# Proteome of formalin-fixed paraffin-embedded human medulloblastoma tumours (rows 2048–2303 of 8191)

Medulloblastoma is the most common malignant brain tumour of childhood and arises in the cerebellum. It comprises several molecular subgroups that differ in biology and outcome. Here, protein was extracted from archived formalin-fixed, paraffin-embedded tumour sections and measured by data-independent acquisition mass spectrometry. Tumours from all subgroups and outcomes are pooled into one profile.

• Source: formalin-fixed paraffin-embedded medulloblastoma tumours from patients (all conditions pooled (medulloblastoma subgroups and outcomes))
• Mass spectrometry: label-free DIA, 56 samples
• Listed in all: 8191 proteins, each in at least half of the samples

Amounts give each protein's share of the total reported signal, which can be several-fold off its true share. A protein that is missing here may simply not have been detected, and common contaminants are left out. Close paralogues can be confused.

2048. GBE1 – 1,4-alpha-glucan-branching enzyme — 77 ppm
2049. IAH1 – Isoamyl acetate-hydrolyzing esterase 1 homolog — 77 ppm
2050. ACOX1 – Peroxisomal acyl-coenzyme A oxidase 1 — 77 ppm
2051. OCRL – Inositol polyphosphate 5-phosphatase OCRL — 77 ppm
2052. RRP9 – U3 small nucleolar RNA-interacting protein 2 — 77 ppm
2053. CPNE4 – Copine-4 — 77 ppm
2054. FAM168A – Protein FAM168A — 77 ppm
2055. LANCL2 – LanC-like protein 2 — 77 ppm
2056. NAPB – Beta-soluble NSF attachment protein — 77 ppm
2057. GGT5 – Glutathione hydrolase 5 proenzyme — 77 ppm
2058. CA3 – Carbonic anhydrase 3 — 77 ppm
2059. UBLCP1 – Ubiquitin-like domain-containing CTD phosphatase 1 — 77 ppm
2060. RRBP1 – Ribosome-binding protein 1 — 77 ppm
2061. H2BC1 – Histone H2B type 1-A — 77 ppm
2062. GDPD1 – Lysophospholipase D GDPD1 — 76 ppm
2063. JUP – Junction plakoglobin — 76 ppm
2064. HSPA13 – Heat shock 70 kDa protein 13 — 76 ppm
2065. RELN – Reelin — 76 ppm
2066. TMEM201 – Transmembrane protein 201 — 76 ppm
2067. THOC1 – THO complex subunit 1 — 76 ppm
2068. PPIG – Peptidyl-prolyl cis-trans isomerase G — 76 ppm
2069. CRTC1 – CREB-regulated transcription coactivator 1 — 76 ppm
2070. HEXA – Beta-hexosaminidase subunit alpha — 76 ppm
2071. NCBP3 – Nuclear cap-binding protein subunit 3 — 76 ppm
2072. METTL3 – N(6)-adenosine-methyltransferase catalytic subunit METTL3 — 76 ppm
2073. RING1 – E3 ubiquitin-protein ligase RING1 — 76 ppm
2074. PITPNB – Phosphatidylinositol transfer protein beta isoform — 76 ppm
2075. THOC3 – THO complex subunit 3 — 76 ppm
2076. USP39 – Ubiquitin carboxyl-terminal hydrolase 39 — 76 ppm
2077. CSPG4 – Chondroitin sulfate proteoglycan 4 — 76 ppm
2078. ZBTB18 – Zinc finger and BTB domain-containing protein 18 — 76 ppm
2079. RALGAPB – Ral GTPase-activating protein subunit beta — 76 ppm
2080. RNF40 – E3 ubiquitin-protein ligase BRE1B — 76 ppm
2081. ARFGAP2 – ADP-ribosylation factor GTPase-activating protein 2 — 76 ppm
2082. RCOR3 – REST corepressor 3 — 76 ppm
2083. BDH2 – Dehydrogenase/reductase SDR family member 6 — 76 ppm
2084. SRP54 – Signal recognition particle subunit SRP54 — 76 ppm
2085. PADI2 – Protein-arginine deiminase type-2 — 75 ppm
2086. GNG2 – Guanine nucleotide-binding protein G(I)/G(S)/G(O) subunit gamma-2 — 75 ppm
2087. WDR37 – WD repeat-containing protein 37 — 75 ppm
2088. CFB – Complement factor B — 75 ppm
2089. PYGM – Glycogen phosphorylase, muscle form — 75 ppm
2090. SPCS3 – Signal peptidase complex subunit 3 — 75 ppm
2091. ITGB3 – Integrin beta-3 — 75 ppm
2092. SRP72 – Signal recognition particle subunit SRP72 — 75 ppm
2093. PTPRZ1 – Receptor-type tyrosine-protein phosphatase zeta — 75 ppm
2094. DSP – Desmoplakin — 75 ppm
2095. PANK4 – 4'-phosphopantetheine phosphatase — 75 ppm
2096. VRK1 – Serine/threonine-protein kinase VRK1 — 75 ppm
2097. MRPS23 – Small ribosomal subunit protein mS23 — 75 ppm
2098. PPP2R2A – Serine/threonine-protein phosphatase 2A 55 kDa regulatory subunit B alpha isoform — 75 ppm
2099. RAB21 – Ras-related protein Rab-21 — 75 ppm
2100. SETMAR – Histone-lysine N-methyltransferase SETMAR — 75 ppm
2101. TCOF1 – Treacle protein — 75 ppm
2102. CYFIP2 – Cytoplasmic FMR1-interacting protein 2 — 75 ppm
2103. GIT2 – ARF GTPase-activating protein GIT2 — 75 ppm
2104. PHC2 – Polyhomeotic-like protein 2 — 75 ppm
2105. KPNA3 – Importin subunit alpha-4 — 75 ppm
2106. SORBS1 – Sorbin and SH3 domain-containing protein 1 — 75 ppm
2107. STX7 – Syntaxin-7 — 75 ppm
2108. MAP2K2 – Dual specificity mitogen-activated protein kinase kinase 2 — 75 ppm
2109. FKBP2 – Peptidyl-prolyl cis-trans isomerase FKBP2 — 75 ppm
2110. MTOR – Serine/threonine-protein kinase mTOR — 75 ppm
2111. TERF2 – Telomeric repeat-binding factor 2 — 75 ppm
2112. EXOC5 – Exocyst complex component 5 — 75 ppm
2113. NT5C2 – Cytosolic purine 5'-nucleotidase — 75 ppm
2114. MRPL17 – Large ribosomal subunit protein bL17m — 74 ppm
2115. ATL1 – Atlastin-1 — 74 ppm
2116. JPT1 – Jupiter microtubule associated homolog 1 — 74 ppm
2117. ZFPL1 – Zinc finger protein-like 1 — 74 ppm
2118. BRK1 – Protein BRICK1 — 74 ppm
2119. CALB2 – Calretinin — 74 ppm
2120. NELFCD – Negative elongation factor C/D — 74 ppm
2121. ARMCX3 – Armadillo repeat-containing X-linked protein 3 — 74 ppm
2122. WNK1 – Serine/threonine-protein kinase WNK1 — 74 ppm
2123. DGLUCY – D-glutamate cyclase, mitochondrial — 74 ppm
2124. DHCR7 – 7-dehydrocholesterol reductase — 74 ppm
2125. CNOT3 – CCR4-NOT transcription complex subunit 3 — 74 ppm
2126. CD200 – OX-2 membrane glycoprotein — 74 ppm
2127. SLC4A4 – Electrogenic sodium bicarbonate cotransporter 1 — 74 ppm
2128. PPP6R2 – Serine/threonine-protein phosphatase 6 regulatory subunit 2 — 74 ppm
2129. ZC3H14 – Zinc finger CCCH domain-containing protein 14 — 74 ppm
2130. TUBA8 – Tubulin alpha-8 chain — 74 ppm
2131. ARVCF – Splicing regulator ARVCF — 74 ppm
2132. UBE4A – Ubiquitin conjugation factor E4 A — 74 ppm
2133. POLDIP2 – Polymerase delta-interacting protein 2 — 74 ppm
2134. SYNGR1 – Synaptogyrin-1 — 74 ppm
2135. BCR – Breakpoint cluster region protein — 74 ppm
2136. STMN2 – Stathmin-2 — 74 ppm
2137. ATP6V1F – V-type proton ATPase subunit F — 74 ppm
2138. PDCD4 – Programmed cell death protein 4 — 74 ppm
2139. NCDN – Neurochondrin — 74 ppm
2140. PPID – Peptidyl-prolyl cis-trans isomerase D — 74 ppm
2141. TP53BP2 – Apoptosis-stimulating of p53 protein 2 — 73 ppm
2142. H3-3A – Histone H3.3 — 73 ppm
2143. EXOC8 – Exocyst complex component 8 — 73 ppm
2144. SMAP2 – Stromal membrane-associated protein 2 — 73 ppm
2145. DCUN1D5 – DCN1-like protein 5 — 73 ppm
2146. WDR7 – WD repeat-containing protein 7 — 73 ppm
2147. GPAA1 – GPI-anchor transamidase component GPAA1 — 73 ppm
2148. CCDC50 – Coiled-coil domain-containing protein 50 — 73 ppm
2149. MTCL2 – Microtubule cross-linking factor 2 — 73 ppm
2150. CASK — 73 ppm
2151. DCTPP1 – dCTP pyrophosphatase 1 — 73 ppm
2152. EHMT2 – Histone-lysine N-methyltransferase EHMT2 — 73 ppm
2153. DYNC1I1 – Cytoplasmic dynein 1 intermediate chain 1 — 73 ppm
2154. SARS2 – Serine--tRNA ligase, mitochondrial — 73 ppm
2155. LARS2 – Leucine--tRNA ligase, mitochondrial — 73 ppm
2156. PSME2 – Proteasome activator complex subunit 2 — 73 ppm
2157. CAB39 – Calcium-binding protein 39 — 73 ppm
2158. AGO2 – Protein argonaute-2 — 73 ppm
2159. MRPL43 – Large ribosomal subunit protein mL43 — 73 ppm
2160. REEP5 – Receptor expression-enhancing protein 5 — 73 ppm
2161. NIPBL – Nipped-B-like protein — 73 ppm
2162. NCK2 – Cytoplasmic protein NCK2 — 73 ppm
2163. MORC2 – ATPase MORC2 — 73 ppm
2164. NDUFA5 – NADH dehydrogenase [ubiquinone] 1 alpha subcomplex subunit 5 — 73 ppm
2165. ARRB1 – Beta-arrestin-1 — 73 ppm
2166. NIF3L1 – NIF3-like protein 1 — 73 ppm
2167. SREK1 – Splicing regulatory glutamine/lysine-rich protein 1 — 73 ppm
2168. ZNF462 – Zinc finger protein 462 — 73 ppm
2169. HAX1 – HCLS1-associated protein X-1 — 72 ppm
2170. RAB1B – Ras-related protein Rab-1B — 72 ppm
2171. PBDC1 – Protein PBDC1 — 72 ppm
2172. HMGN5 – High mobility group nucleosome-binding domain-containing protein 5 — 72 ppm
2173. VEZF1 – Vascular endothelial zinc finger 1 — 72 ppm
2174. CDC42 – Cell division control protein 42 homolog — 72 ppm
2175. MFAP1 – Microfibrillar-associated protein 1 — 72 ppm
2176. PTK2 – Focal adhesion kinase 1 — 72 ppm
2177. TOMM22 – Mitochondrial import receptor subunit TOM22 homolog — 72 ppm
2178. MED23 – Mediator of RNA polymerase II transcription subunit 23 — 72 ppm
2179. CTSC – Dipeptidyl peptidase 1 — 72 ppm
2180. OSBPL8 – Oxysterol-binding protein-related protein 8 — 72 ppm
2181. GTF2B – Transcription initiation factor IIB — 72 ppm
2182. DTD1 – D-aminoacyl-tRNA deacylase 1 — 72 ppm
2183. PUM1 – Pumilio homolog 1 — 72 ppm
2184. VAC14 – Protein VAC14 homolog — 72 ppm
2185. EHD2 – EH domain-containing protein 2 — 72 ppm
2186. ARL8A – ADP-ribosylation factor-like protein 8A — 72 ppm
2187. CHMP4B – Charged multivesicular body protein 4b — 72 ppm
2188. LSM4 – U6 snRNA-associated Sm-like protein LSm4 — 72 ppm
2189. OAS3 – 2'-5'-oligoadenylate synthase 3 — 72 ppm
2190. NCOR2 – Nuclear receptor corepressor 2 — 72 ppm
2191. TRAPPC4 – Trafficking protein particle complex subunit 4 — 71 ppm
2192. FAHD1 – Oxaloacetate tautomerase FAHD1, mitochondrial — 71 ppm
2193. RAB6B – Ras-related protein Rab-6B — 71 ppm
2194. MDP1 – Magnesium-dependent phosphatase 1 — 71 ppm
2195. PCIF1 – mRNA (2'-O-methyladenosine-N(6)-)-methyltransferase — 71 ppm
2196. TRMT6 – tRNA (adenine(58)-N(1))-methyltransferase non-catalytic subunit TRM6 — 71 ppm
2197. MAP2K1 – Dual specificity mitogen-activated protein kinase kinase 1 — 71 ppm
2198. MARCKSL1 – MARCKS-related protein — 71 ppm
2199. ARL6IP6 – ADP-ribosylation factor-like protein 6-interacting protein 6 — 71 ppm
2200. TFIP11 – Tuftelin-interacting protein 11 — 71 ppm
2201. VPS52 – Vacuolar protein sorting-associated protein 52 homolog — 71 ppm
2202. AIP – AH receptor-interacting protein — 71 ppm
2203. GRK2 – Beta-adrenergic receptor kinase 1 — 71 ppm
2204. MDC1 – Mediator of DNA damage checkpoint protein 1 — 71 ppm
2205. CD59 – CD59 glycoprotein — 71 ppm
2206. HTRA2 – Serine protease HTRA2, mitochondrial — 71 ppm
2207. ECHDC1 – Ethylmalonyl-CoA decarboxylase — 71 ppm
2208. GTPBP4 – GTP-binding protein 4 — 71 ppm
2209. SEPTIN6 – Septin-6 — 71 ppm
2210. BCS1L – Mitochondrial chaperone BCS1 — 71 ppm
2211. HSPA12A – Heat shock 70 kDa protein 12A — 71 ppm
2212. SUCLG1 – Succinate--CoA ligase [ADP/GDP-forming] subunit alpha, mitochondrial — 71 ppm
2213. HK2 – Hexokinase-2 — 71 ppm
2214. MRPS27 – Small ribosomal subunit protein mS27 — 71 ppm
2215. CNOT2 – CCR4-NOT transcription complex subunit 2 — 71 ppm
2216. TMPO – Lamina-associated polypeptide 2, isoform alpha — 70 ppm
2217. GMPPB – Mannose-1-phosphate guanylyltransferase catalytic subunit beta — 70 ppm
2218. PPCS – Phosphopantothenate--cysteine ligase — 70 ppm
2219. GSPT1 – Eukaryotic peptide chain release factor GTP-binding subunit ERF3A — 70 ppm
2220. RBM22 – Pre-mRNA-splicing factor RBM22 — 70 ppm
2221. DENR – Density-regulated protein — 70 ppm
2222. EXOC1 – Exocyst complex component 1 — 70 ppm
2223. PYM1 – Partner of Y14 and mago — 70 ppm
2224. CELF4 – CUGBP Elav-like family member 4 — 70 ppm
2225. UBE2O – (E3-independent) E2 ubiquitin-conjugating enzyme — 70 ppm
2226. NEK9 – Serine/threonine-protein kinase Nek9 — 70 ppm
2227. SUMF2 – Inactive C-alpha-formylglycine-generating enzyme 2 — 70 ppm
2228. PAIP1 – Polyadenylate-binding protein-interacting protein 1 — 70 ppm
2229. CD47 – Leukocyte surface antigen CD47 — 70 ppm
2230. C11orf68 – UPF0696 protein C11orf68 — 70 ppm
2231. LYRM4 – LYR motif-containing protein 4 — 70 ppm
2232. SLC44A2 – Choline transporter-like protein 2 — 70 ppm
2233. RABEP1 – Rab GTPase-binding effector protein 1 — 70 ppm
2234. COPS7A – COP9 signalosome complex subunit 7a — 70 ppm
2235. ANXA4 – Annexin A4 — 70 ppm
2236. GMPPA – Mannose-1-phosphate guanylyltransferase regulatory subunit alpha — 70 ppm
2237. IGSF8 – Immunoglobulin superfamily member 8 — 70 ppm
2238. RPH3A – Rabphilin-3A — 70 ppm
2239. CORO7 – Coronin-7 — 70 ppm
2240. ATP2B4 – Plasma membrane calcium-transporting ATPase 4 — 70 ppm
2241. COL4A1 – Collagen alpha-1(IV) chain — 70 ppm
2242. EIF5B – Eukaryotic translation initiation factor 5B — 70 ppm
2243. IGBP1 – Immunoglobulin-binding protein 1 — 70 ppm
2244. PIP4K2C – Phosphatidylinositol 5-phosphate 4-kinase type-2 gamma — 70 ppm
2245. IFT27 – Intraflagellar transport protein 27 homolog — 70 ppm
2246. FKBP10 – Peptidyl-prolyl cis-trans isomerase FKBP10 — 70 ppm
2247. HSPBP1 – Hsp70-binding protein 1 — 70 ppm
2248. SART1 – U4/U6.U5 tri-snRNP-associated protein 1 — 69 ppm
2249. PON2 – Serum paraoxonase/arylesterase 2 — 69 ppm
2250. FAF1 – FAS-associated factor 1 — 69 ppm
2251. GTF3C2 – General transcription factor 3C polypeptide 2 — 69 ppm
2252. HDHD5 – Haloacid dehalogenase-like hydrolase domain-containing 5 — 69 ppm
2253. EOMES – Eomesodermin homolog — 69 ppm
2254. CRACD – Capping protein-inhibiting regulator of actin dynamics — 69 ppm
2255. AP3M1 – AP-3 complex subunit mu-1 — 69 ppm
2256. NACC1 – Nucleus accumbens-associated protein 1 — 69 ppm
2257. RPL7L1 – Ribosomal protein uL30-like — 69 ppm
2258. LMAN2L – VIP36-like protein — 69 ppm
2259. OTX2 – Homeobox protein OTX2 — 69 ppm
2260. NEDD8 – Ubiquitin-like protein NEDD8 — 69 ppm
2261. PTPRD – Receptor-type tyrosine-protein phosphatase delta — 69 ppm
2262. DRAP1 – Dr1-associated corepressor — 69 ppm
2263. MRPL38 – Large ribosomal subunit protein mL38 — 69 ppm
2264. ARHGAP17 – Rho GTPase-activating protein 17 — 69 ppm
2265. F10 – Coagulation factor X — 69 ppm
2266. ERAP1 – Endoplasmic reticulum aminopeptidase 1 — 69 ppm
2267. DNAJB1 – DnaJ homolog subfamily B member 1 — 69 ppm
2268. PRRC2A – Protein PRRC2A — 69 ppm
2269. CDC42BPB – Serine/threonine-protein kinase MRCK beta — 69 ppm
2270. DPY19L3 – Protein C-mannosyl-transferase DPY19L3 — 68 ppm
2271. DNM3 – Dynamin-3 — 68 ppm
2272. SRR – Serine racemase — 68 ppm
2273. MRPL41 – Large ribosomal subunit protein mL41 — 68 ppm
2274. ABCF2 – ATP-binding cassette sub-family F member 2 — 68 ppm
2275. MRPS34 – Small ribosomal subunit protein mS34 — 68 ppm
2276. SERPINF1 – Pigment epithelium-derived factor — 68 ppm
2277. PIGS – GPI-anchor transamidase component PIGS — 68 ppm
2278. MVD – Diphosphomevalonate decarboxylase — 68 ppm
2279. SPON1 – Spondin-1 — 68 ppm
2280. CLPP – ATP-dependent Clp protease proteolytic subunit, mitochondrial — 68 ppm
2281. PPP4R1 – Serine/threonine-protein phosphatase 4 regulatory subunit 1 — 68 ppm
2282. RBFOX2 – RNA binding protein fox-1 homolog 2 — 68 ppm
2283. RAB4A – Ras-related protein Rab-4A — 68 ppm
2284. NUP188 – Nucleoporin NUP188 — 68 ppm
2285. C2CD5 – C2 domain-containing protein 5 — 68 ppm
2286. EFHD2 – EF-hand domain-containing protein D2 — 68 ppm
2287. PRP4K – Serine/threonine-protein kinase PRP4 homolog — 68 ppm
2288. PDCL – Phosducin-like protein — 68 ppm
2289. MEX3A – RNA-binding protein MEX3A — 68 ppm
2290. CMTR1 – Cap-specific mRNA (nucleoside-2'-O-)-methyltransferase 1 — 68 ppm
2291. ARGLU1 – Arginine and glutamate-rich protein 1 — 68 ppm
2292. EIF2S2 – Eukaryotic translation initiation factor 2 subunit 2 — 68 ppm
2293. ABHD12 – Lysophosphatidylserine lipase ABHD12 — 68 ppm
2294. TUBGCP3 – Gamma-tubulin complex component 3 — 68 ppm
2295. DIDO1 – Death-inducer obliterator 1 — 68 ppm
2296. TEX10 – Testis-expressed protein 10 — 68 ppm
2297. DHX38 – Pre-mRNA-splicing factor ATP-dependent RNA helicase PRP16 — 68 ppm
2298. SKP1 – S-phase kinase-associated protein 1 — 68 ppm
2299. OAT – Ornithine aminotransferase, mitochondrial — 68 ppm
2300. AQR – RNA helicase aquarius — 68 ppm
2301. BCAS2 – Pre-mRNA-splicing factor SPF27 — 67 ppm
2302. DDX39A – ATP-dependent RNA helicase DDX39A — 67 ppm
2303. UBQLN4 – Ubiquilin-4 — 67 ppm